# Sus scrofa CASQ1, Calsequestrin

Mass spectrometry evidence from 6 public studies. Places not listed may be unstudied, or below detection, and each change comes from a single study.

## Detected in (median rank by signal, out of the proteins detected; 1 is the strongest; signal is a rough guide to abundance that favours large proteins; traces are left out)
- fermented sausage (Sus scrofa with Lactococcus lactis)	rank 16 of 1900 (1 study)
- skeletal muscle	rank 18 of 780 (1 study)
- skeletal muscle	rank 48 of 1900 (2 studies, 48 to 49)
- vocal fold	rank 130 of 1600 (1 study)
- longissimus dorsi muscle	rank 280 of 5100 (1 study)

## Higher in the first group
- longissimus dorsi muscle of large-body Lijiang pigs; 6 months vs 0 months old, large-body Lijiang pigs: 9× (n=3)
- longissimus dorsi muscle of small-body Lijiang pigs; 6 months vs 0 months old, small-body Lijiang pigs: 4.7× (n=3)

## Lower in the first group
- skeletal muscle (tibialis cranialis) of 3.5-month-old pigs; Duchenne muscular dystrophy model (DMD exon 52 deletion) vs wild type: 2× (n=3)